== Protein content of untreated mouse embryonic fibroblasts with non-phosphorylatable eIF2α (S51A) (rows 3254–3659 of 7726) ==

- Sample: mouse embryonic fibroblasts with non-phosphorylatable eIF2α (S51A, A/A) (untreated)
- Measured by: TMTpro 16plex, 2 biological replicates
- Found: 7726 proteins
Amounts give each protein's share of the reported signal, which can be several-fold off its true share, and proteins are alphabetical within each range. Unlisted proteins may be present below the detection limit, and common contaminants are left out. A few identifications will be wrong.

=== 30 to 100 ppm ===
gene name	name
5730455P16Rik	Protein Njmu-R1
Aar2	Protein AAR2 homolog
Aass	Alpha-aminoadipic semialdehyde synthase, mitochondrial
Abr	Active breakpoint cluster region-related protein
Abraxas2	BRISC complex subunit Abraxas 2
Acbd5	Acyl-CoA-binding domain-containing protein 5
Actr1a	Alpha-centractin
Add3	Gamma-adducin
Adh7	All-trans-retinol dehydrogenase [NAD(+)] ADH7
Ado	2-aminoethanethiol dioxygenase
Afap1	Actin filament-associated protein 1
Aftph	Aftiphilin
Agap3	Arf-GAP with GTPase, ANK repeat and PH domain-containing protein 3
Agk	Acylglycerol kinase, mitochondrial
Agl	Glycogen debranching enzyme
Ahnak2	
Ahsa2	Activator of 90 kDa heat shock protein ATPase homolog 2
Akap13	A-kinase anchor protein 13
Alms1	Centrosome-associated protein ALMS1
Ammecr1	Nuclear protein AMMECR1
Ankrd28	Serine/threonine-protein phosphatase 6 regulatory ankyrin repeat subunit A
Ankrd44	Serine/threonine-protein phosphatase 6 regulatory ankyrin repeat subunit B
Apol9b	Apolipoprotein L 9b
Apoo	MICOS complex subunit Mic26
Apool	MICOS complex subunit Mic27
Arhgap17	Rho GTPase-activating protein 17
Arhgef18	Rho guanine nucleotide exchange factor 18
Arl8a	ADP-ribosylation factor-like protein 8A
Armc10	Armadillo repeat-containing protein 10
Arsb	Arylsulfatase B
Atad5	ATPase family AAA domain-containing protein 5
Atp11b	Phospholipid-transporting ATPase IF
Atp5f1e	ATP synthase F(1) complex subunit epsilon, mitochondrial
Atp5me	ATP synthase F(0) complex subunit e, mitochondrial
Atp6v0a2	V-type proton ATPase 116 kDa subunit a 2
Atp6v1g1	V-type proton ATPase subunit G 1
Atr	Serine/threonine-protein kinase ATR
Brd7	Bromodomain-containing protein 7
Brox	BRO1 domain-containing protein BROX
Btf3l4	Transcription factor BTF3 homolog 4
Casp7	Caspase-7
Cbfb	Core-binding factor subunit beta
Ccdc124	Coiled-coil domain-containing protein 124
Ccdc134	Coiled-coil domain-containing protein 134
Ccdc186	Coiled-coil domain-containing protein 186
Ccdc50	Coiled-coil domain-containing protein 50
Ccdc86	Coiled-coil domain-containing protein 86
Ccnb2	G2/mitotic-specific cyclin-B2
Cd9	CD9 antigen
Cdc37l1	Hsp90 co-chaperone Cdc37-like 1
Cdca8	Borealin
Cdk5	Cyclin-dependent kinase 5
Cdk7	Cyclin-dependent kinase 7
Cep131	Centrosomal protein of 131 kDa
Cep170b	Centrosomal protein of 170 kDa protein B
Chmp2a	Charged multivesicular body protein 2a
Ciao1	Probable cytosolic iron-sulfur protein assembly protein CIAO1
Cnpy2	Protein canopy homolog 2
Cnpy4	Protein canopy homolog 4
Coil	Coilin
Commd9	COMM domain-containing protein 9
Crlf1	Cytokine receptor-like factor 1
Cryzl1	Quinone oxidoreductase-like protein 1
Csnk1e	Casein kinase I isoform epsilon
Ctbp2	C-terminal-binding protein 2
Custos	Protein CUSTOS
Cyth3	Cytohesin-3
Dcaf7	DDB1- and CUL4-associated factor 7
Dctn3	Dynactin subunit 3
Ddhd2	Triacylglycerol hydrolase DDHD2
Ddr2	Discoidin domain-containing receptor 2
Ddt	D-dopachrome decarboxylase
Dennd10	DENN domain-containing protein 10
Dhodh	Dihydroorotate dehydrogenase (quinone), mitochondrial
Diaph2	Protein diaphanous homolog 2
Dnajb12	DnaJ homolog subfamily B member 12
Dnajc21	DnaJ homolog subfamily C member 21
Dnajc24	DnaJ homolog subfamily C member 24
Dnph1	5-hydroxymethyl-dUMP N-hydrolase
Drosha	Ribonuclease 3
Dusp3	Dual specificity protein phosphatase 3
Dzip3	E3 ubiquitin-protein ligase DZIP3
Ecd	Protein ecdysoneless homolog
Echdc1	Ethylmalonyl-CoA decarboxylase
Efhd2	EF-hand domain-containing protein D2
Efnb2	Ephrin-B2
Ehmt2	Histone-lysine N-methyltransferase EHMT2
Eif2ak4	eIF-2-alpha kinase GCN2
Elf2	ETS-related transcription factor Elf-2
Ell	RNA polymerase II elongation factor ELL
Elp5	Elongator complex protein 5
Eml1	Echinoderm microtubule-associated protein-like 1
Enoph1	Enolase-phosphatase E1
Ephb2	Ephrin type-B receptor 2
Epm2aip1	EPM2A-interacting protein 1
Ercc3	General transcription and DNA repair factor IIH helicase/translocase subunit XPB
Exosc4	Exosome complex component RRP41
Exosc9	Exosome complex component RRP45
Fads3	Fatty acid desaturase 3
Fam162a	Protein FAM162A
Fam76b	Protein FAM76B
Fam98a	Protein FAM98A
Fblim1	Filamin-binding LIM protein 1
Fbxo2	F-box only protein 2
Fbxo38	F-box only protein 38
Fbxo4	F-box only protein 4
Fbxo6	F-box only protein 6
Fbxw8	F-box/WD repeat-containing protein 8
Fis1	Mitochondrial fission 1 protein
Flot1	Flotillin-1
Fundc2	FUN14 domain-containing protein 2
Fyco1	FYVE and coiled-coil domain-containing protein 1
Gale	UDP-glucose 4-epimerase
Garre1	Granule associated Rac and RHOG effector 1
Gbp2	Guanylate-binding protein 2
Gfer	FAD-linked sulfhydryl oxidase ALR
Gfm2	Ribosome-releasing factor 2, mitochondrial
Gins1	DNA replication complex GINS protein PSF1
Gins3	DNA replication complex GINS protein PSF3
Git2	GIT ArfGAP 2
Gja1	Gap junction alpha-1 protein
Gle1	mRNA export factor GLE1
Gm2a	Ganglioside GM2 activator
Gm45927	Secretory carrier-associated membrane protein
Gne	Bifunctional UDP-N-acetylglucosamine 2-epimerase/N-acetylmannosamine kinase
Golga1	Golgin subfamily A member 1
Golm1	Golgi membrane protein 1
Gopc	Golgi-associated PDZ and coiled-coil motif-containing protein
Gpaa1	GPI-anchor transamidase component GPAA1
Gpt2	Alanine aminotransferase 2
Gramd4	GRAM domain-containing protein 4
Gtf2f1	General transcription factor IIF subunit 1
Gtse1	G2 and S phase-expressed protein 1
Gulp1	PTB domain-containing engulfment adapter protein 1
Gxylt1	Glucoside xylosyltransferase 1
Gyg1	Glycogenin-1
Gys1	Glycogen [starch] synthase, muscle
Haus3	HAUS augmin-like complex subunit 3
Haus5	HAUS augmin-like complex subunit 5
Hdac7	Histone deacetylase 7
Hexb	Beta-hexosaminidase subunit beta
Hibadh	3-hydroxyisobutyrate dehydrogenase, mitochondrial
Hid1	Protein HID1
Hmga2	High mobility group protein HMGI-C
Hmox1	Heme oxygenase 1
Hs1bp3	HCLS1-binding protein 3
Hsd17b11	Estradiol 17-beta-dehydrogenase 11
Hsdl2	Hydroxysteroid dehydrogenase-like protein 2
Htra2	Serine protease HTRA2, mitochondrial
Ift81	Intraflagellar transport protein 81 homolog
Igf2bp3	Insulin-like growth factor 2 mRNA-binding protein 3
Il6st	Interleukin-6 receptor subunit beta
Ints14	Integrator complex subunit 14
Ints9	Integrator complex subunit 9
Ipo13	Importin-13
Irf2bp1	Interferon regulatory factor 2-binding protein 1
Isg20	Interferon-stimulated gene 20 kDa protein
Iws1	Protein IWS1 homolog
Junb	Transcription factor JunB
Kat8	Histone acetyltransferase KAT8
Katna1	Katanin p60 ATPase-containing subunit A1
Katnb1	Katanin p80 WD40 repeat-containing subunit B1
Kbtbd2	Kelch repeat and BTB domain-containing protein 2
Kctd10	BTB/POZ domain-containing adapter for CUL3-mediated RhoA degradation protein 3
Keap1	Kelch-like ECH-associated protein 1
Klc2	Kinesin light chain 2
Klc3	Kinesin light chain 3
Klhl22	Kelch-like protein 22
Kmt2a	Histone-lysine N-methyltransferase 2A
Knl1	Outer kinetochore KNL1 complex subunit KNL1
Knstrn	Small kinetochore-associated protein
Kpna1	Importin subunit alpha-5
Lamtor2	Ragulator complex protein LAMTOR2
Leo1	RNA polymerase-associated protein LEO1
Lias	Lipoyl synthase, mitochondrial
Loxl4	Lysyl oxidase homolog 4
Lrrfip2	Leucine-rich repeat flightless-interacting protein 2
LRWD1	Leucine-rich repeat and WD repeat-containing protein 1
Lsm12	Protein LSM12
Lypla1	Acyl-protein thioesterase 1
Maea	E3 ubiquitin-protein transferase MAEA
Magt1	Dolichyl-diphosphooligosaccharide--protein glycosyltransferase subunit MAGT1
Map3k4	Mitogen-activated protein kinase kinase kinase 4
Map3k7	Mitogen-activated protein kinase kinase kinase 7
Mast4	Microtubule-associated serine/threonine-protein kinase 4
Mavs	Mitochondrial antiviral-signaling protein
Mecom	Histone-lysine N-methyltransferase MECOM
Mecp2	Methyl-CpG-binding protein 2
Med15	Mediator of RNA polymerase II transcription subunit 15
Med22	Mediator of RNA polymerase II transcription subunit 22
Med28	Mediator of RNA polymerase II transcription subunit 28
Med8	Mediator of RNA polymerase II transcription subunit 8
Melk	Maternal embryonic leucine zipper kinase
Mfn2	Mitofusin-2
Micos13	MICOS complex subunit MIC13
Micu1	Calcium uptake protein 1, mitochondrial
Micu2	Calcium uptake protein 2, mitochondrial
Mideas	Mitotic deacetylase associated SANT domain protein
Mkrn2	E3 ubiquitin-protein ligase makorin-2
Mpdz	Multiple PDZ domain protein
Mphosph6	M-phase phosphoprotein 6
Mrpl2	Large ribosomal subunit protein uL2m
Mrpl22	Large ribosomal subunit protein uL22m
Mrpl32	Large ribosomal subunit protein bL32m
Mrps11	Small ribosomal subunit protein uS11m
Mrps5	Small ribosomal subunit protein uS5m
Mrrf	Ribosome-recycling factor, mitochondrial
Mrtfb	Myocardin-related transcription factor B
Mthfsd	Methenyltetrahydrofolate synthase domain-containing protein
Mtmr2	Phosphatidylinositol-3,5-bisphosphate 3-phosphatase MTMR2
Mtpap	Poly(A) RNA polymerase, mitochondrial
Mvd	Diphosphomevalonate decarboxylase
Myl1/Myl3	Myosin light chain 1/3, skeletal muscle isoform
Naa12	N-terminal amino-acid N(alpha)-acetyltransferase NatA
Nadk2	NAD kinase 2, mitochondrial
Naglu	Alpha-N-acetylglucosaminidase
Ncdn	Neurochondrin
Nceh1	Neutral cholesterol ester hydrolase 1
Ndufa5	NADH dehydrogenase [ubiquinone] 1 alpha subcomplex subunit 5
Ndufaf2	NADH dehydrogenase [ubiquinone] 1 alpha subcomplex assembly factor 2
Ndufb11	NADH dehydrogenase [ubiquinone] 1 beta subcomplex subunit 11, mitochondrial
Ndufb4	NADH dehydrogenase [ubiquinone] 1 beta subcomplex subunit 4
Necap1	Adaptin ear-binding coat-associated protein 1
Nedd1	Protein NEDD1
Nepro	Nucleolus and neural progenitor protein
Nfic	Nuclear factor 1 C-type
Ngdn	Neuroguidin
Nif3l1	NIF3-like protein 1
Nle1	Notchless protein homolog 1
Nme7	Nucleoside diphosphate kinase homolog 7
Noa1	Nitric oxide-associated protein 1
Nol9	Polynucleotide 5'-hydroxyl-kinase NOL9
Nr2f2/Nr2f1	COUP transcription factor 2
Nsd3	Histone-lysine N-methyltransferase NSD3
Nubp1	Cytosolic Fe-S cluster assembly factor NUBP1
Odr4	Protein odr-4 homolog
P3h4	Endoplasmic reticulum protein SC65
Paat	ATPase PAAT
Pals1	Protein PALS1
Pard3	Partitioning defective 3 homolog
Parp10	Protein mono-ADP-ribosyltransferase PARP10
Parp12	Protein mono-ADP-ribosyltransferase PARP12
Pask	PAS domain-containing serine/threonine-protein kinase
Pcca	Propionyl-CoA carboxylase alpha chain, mitochondrial
Pccb	Propionyl-CoA carboxylase beta chain, mitochondrial
Pdhx	Pyruvate dehydrogenase protein X component, mitochondrial
Pex5	Peroxisomal targeting signal 1 receptor
Pfn2	Profilin-2
Phkb	Phosphorylase b kinase regulatory subunit beta
Pi4k2a	Phosphatidylinositol 4-kinase type 2-alpha
Pi4kb	Phosphatidylinositol 4-kinase beta
Pias4	E3 SUMO-protein ligase PIAS4
Pik3ca	Phosphatidylinositol 4,5-bisphosphate 3-kinase catalytic subunit alpha isoform
Pik3r1	Phosphatidylinositol 3-kinase regulatory subunit alpha
Pip4k2b	Phosphatidylinositol 5-phosphate 4-kinase type-2 beta
Pkn1	Serine/threonine-protein kinase N1
Pkp2	Plakophilin-2
Pnisr	Splicing factor, arginine/serine-rich 18
Polr1c	DNA-directed RNA polymerases I and III subunit RPAC1
Polr1d	DNA-directed RNA polymerases I and III subunit RPAC2
Polr1g	DNA-directed RNA polymerase I subunit RPA34
Polr2h	DNA-directed RNA polymerases I, II, and III subunit RPABC3
Polr3c	DNA-directed RNA polymerase III subunit RPC3
Pom121	Nuclear envelope pore membrane protein POM 121
Pon3	Serum paraoxonase/lactonase 3
Ppip5k2	Inositol hexakisphosphate and diphosphoinositol-pentakisphosphate kinase
Ppp1r14b	Protein phosphatase 1 regulatory subunit 14B
Prcp	Lysosomal Pro-X carboxypeptidase
Prkrip1	PRKR-interacting protein 1
Prmt9	Protein arginine N-methyltransferase 9
Prpf38b	Pre-mRNA-splicing factor 38B
Psmd10	26S proteasome non-ATPase regulatory subunit 10
Psmg4	Proteasome assembly chaperone 4
Ptpn12	Tyrosine-protein phosphatase non-receptor type 12
Ptpra	Receptor-type tyrosine-protein phosphatase alpha
Ptprk	Receptor-type tyrosine-protein phosphatase kappa
Pus7l	Pseudouridylate synthase PUS7L
Rab35	Ras-related protein Rab-35
Rab5a	Ras-related protein Rab-5A
Rab8b	Ras-related protein Rab-8B
Rabggta	Geranylgeranyl transferase type-2 subunit alpha
Rad51	DNA repair protein RAD51 homolog 1
Raet1e	Retinoic acid early-inducible protein 1-epsilon
Rala	Ras-related protein Ral-A
Rap2b	Ras-related protein Rap-2b
Rap2c	Ras-related protein Rap-2c
Raph1	Ras association (RalGDS/AF-6) and pleckstrin homology domains 1
Rbck1	RanBP-type and C3HC4-type zinc finger-containing protein 1
Rbm33	RNA-binding protein 33
Rbm4/Rbm4b	RNA-binding protein 4
Rbm45	RNA-binding protein 45
Retreg1	Reticulophagy regulator 1
Rfx1	MHC class II regulatory factor RFX1
Ric8a	Chaperone Ric-8A
Riok2	Serine/threonine-protein kinase RIO2
Ripor1	Rho family-interacting cell polarization regulator 1
Rmdn3	Regulator of microtubule dynamics protein 3
Rnaseh2a	Ribonuclease H2 subunit A
Rnf114	E3 ubiquitin-protein ligase RNF114
Rpia	Ribose-5-phosphate isomerase
Rps27	Small ribosomal subunit protein eS27
Rps6ka1	Ribosomal protein S6 kinase alpha-1
Rrp7a	Ribosomal RNA-processing protein 7 homolog A
Rsrc2	Arginine/serine-rich coiled-coil protein 2
Rwdd1	RWD domain-containing protein 1
Rxrb	Retinoic acid receptor RXR-beta
S100a1	Protein S100-A1
Sap30	Histone deacetylase complex subunit SAP30
Sash1	SAM and SH3 domain-containing protein 1
Scaf8	SR-related and CTD-associated factor 8
Scd1/Scd3/Scd2	Acyl-CoA desaturase 1
Sdcbp	Syntenin-1
Secisbp2	Selenocysteine insertion sequence-binding protein 2
Sel1l	Protein sel-1 homolog 1
Selenoh	Selenoprotein H
Septin10	Septin-10
Sfswap	Splicing factor, suppressor of white-apricot homolog
Sh3bgrl2	SH3 domain-binding glutamic acid-rich-like protein 2
Ska3	SKA complex subunit 3
Skt	Sickle tail protein
Slc25a1	Tricarboxylate transport protein, mitochondrial
Slc29a1	Equilibrative nucleoside transporter 1
Slc7a6os	Probable RNA polymerase II nuclear localization protein SLC7A6OS
Smap	Small acidic protein
Smg5	Nonsense-mediated mRNA decay factor SMG5
Smg8	Nonsense-mediated mRNA decay factor SMG8
Smn1	Survival motor neuron protein
Smpd4	Sphingomyelin phosphodiesterase 4
Snip1	Smad nuclear-interacting protein 1
Snrpc	U1 small nuclear ribonucleoprotein C
Snx17	Sorting nexin-17
Sp1	Transcription factor Sp1
Spin1	Spindlin-1
Spout1	28S rRNA (uridine-N(3))-methyltransferase
Srfbp1	Serum response factor-binding protein 1
Srp9	Signal recognition particle 9 kDa protein
Srsf4	Serine/arginine-rich splicing factor 4
Ss18	Protein SSXT
Stat6	Signal transducer and transcription activator 6
Stmn1	Stathmin
Strn4	Striatin-4
Sumf1	Formylglycine-generating enzyme
Surf2	Surfeit locus protein 2
Swi5	DNA repair protein SWI5 homolog
Syf2	Pre-mRNA-splicing factor SYF2
Synpo	Synaptopodin
Taf1	Transcription initiation factor TFIID subunit 1
Tamm41	Phosphatidate cytidylyltransferase, mitochondrial
Tango6	Transport and Golgi organization protein 6 homolog
Taok3	Serine/threonine-protein kinase TAO3
Tasor	Protein TASOR
Tbc1d10a	TBC1 domain family member 10A
Telo2	Telomere length regulation protein TEL2 homolog
Tex30	Testis-expressed protein 30
Tgfb1i1	Transforming growth factor beta-1-induced transcript 1 protein
Thyn1	Thymocyte nuclear protein 1
Timm17a	Mitochondrial import inner membrane translocase subunit Tim17-A
Tma7	Translation machinery-associated protein 7
Tmed4	Transmembrane emp24 domain-containing protein 4
Tmem263	Transmembrane protein 263
Tmlhe	Trimethyllysine dioxygenase, mitochondrial
Toe1	Target of EGR1 protein 1
Tox4	TOX high mobility group box family member 4
Tpp1	Tripeptidyl-peptidase 1
Traf2	TNF receptor-associated factor 2
Trappc12	Trafficking protein particle complex subunit 12
Trip4	Activating signal cointegrator 1
Tsc2	Tuberin
Tsc22d2	TSC22 domain family protein 2
Tsen34	tRNA-splicing endonuclease subunit Sen34
Ttn	Titin
Tut7	Terminal uridylyltransferase 7
Txnrd3	Thioredoxin reductase 3
Uba5	Ubiquitin-like modifier-activating enzyme 5
Ube2d3	Ubiquitin-conjugating enzyme E2 D3
Ubxn7	UBX domain-containing protein 7
Ufm1	Ubiquitin-fold modifier 1
Uhrf2	E3 ubiquitin-protein ligase UHRF2
Usp25	Ubiquitin carboxyl-terminal hydrolase 25
Usp28	Ubiquitin carboxyl-terminal hydrolase 28
Utp11	Probable U3 small nucleolar RNA-associated protein 11
Uxs1	UDP-glucuronic acid decarboxylase 1
Vps16	Vacuolar protein sorting-associated protein 16 homolog
Vps26c	Vacuolar protein sorting-associated protein 26C
Vps33b	Vacuolar protein sorting-associated protein 33B
Vps41	Vacuolar protein sorting-associated protein 41 homolog
Vps4a	Vacuolar protein sorting-associated protein 4A
Vrk2	Serine/threonine-protein kinase VRK2
Wars2	Tryptophan--tRNA ligase, mitochondrial
Washc1	WASH complex subunit 1
Wbp4	WW domain-binding protein 4
Wdr44	WD repeat-containing protein 44
Wdr45b	WD repeat domain phosphoinositide-interacting protein 3
Wdr47	WD repeat-containing protein 47
Wdr62	WD repeat-containing protein 62
Wdr76	WD repeat-containing protein 76
Xpo4	Exportin-4
Xrcc4	DNA repair protein XRCC4
Ythdc1	YTH domain-containing protein 1
Ythdf1	YTH domain-containing family protein 1
Zc2hc1a	Zinc finger C2HC domain-containing protein 1A
Zc3h13	Zinc finger CCCH domain-containing protein 13
Zc3h7a	C3H1-type domain-containing protein
Zdhhc13	Palmitoyltransferase ZDHHC13
Zfyve16	Zinc finger FYVE domain-containing protein 16
Zyg11b	Protein zyg-11 homolog B